== SNL4 (Paired amphipathic helix protein Sin3-like 4) in Arabidopsis thaliana ==

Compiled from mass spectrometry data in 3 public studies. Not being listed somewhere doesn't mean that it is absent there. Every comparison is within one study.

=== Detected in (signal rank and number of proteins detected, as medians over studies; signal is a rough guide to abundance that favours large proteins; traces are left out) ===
seedling — rank 3700 of 5800 (1 study)

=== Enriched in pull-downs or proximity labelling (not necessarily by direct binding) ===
ACINUSΔRSB-TurboID vs TurboID-YFP control [streptavidin pull-downs from 10-day-old Arabidopsis thaliana seedlings]: 2.9× (n=3)
CHR4 pull-down vs YFP alone [GFP-trap pull-downs from nuclei of Arabidopsis thaliana shoot tissue]: quantified only in CHR4 bait (n=3)